## Bacteroides thetaiotaomicron BT_0655 (Superoxide dismutase (EC 1.15.1.1)) [Q8AA10]

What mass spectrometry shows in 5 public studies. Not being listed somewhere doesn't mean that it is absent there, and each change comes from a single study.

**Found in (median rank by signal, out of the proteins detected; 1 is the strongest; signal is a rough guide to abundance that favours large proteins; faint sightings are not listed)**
• cultured cells [rank 120 of 1900 (4 studies, 12 to 290)]
• cultured cells (Bacteroides thetaiotaomicron with Agathobacter rectalis) [rank 250 of 2000 (1 study)]

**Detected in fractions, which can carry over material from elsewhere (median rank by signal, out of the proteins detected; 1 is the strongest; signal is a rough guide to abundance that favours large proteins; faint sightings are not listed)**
• cultured cells, outer membrane vesicles [rank 220 of 760 (1 study)]

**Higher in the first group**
• glucose-6-phosphate dehydrogenase (BT1221) deletion vs wild type — outer membrane vesicles from cultures of Bacteroides thetaiotaomicron VPI-5482 — 3.1× (n=5)
• BT1221 (G6PDH) deletion vs wild type — whole cells of Bacteroides thetaiotaomicron VPI-5482 — 1.6× (n=6)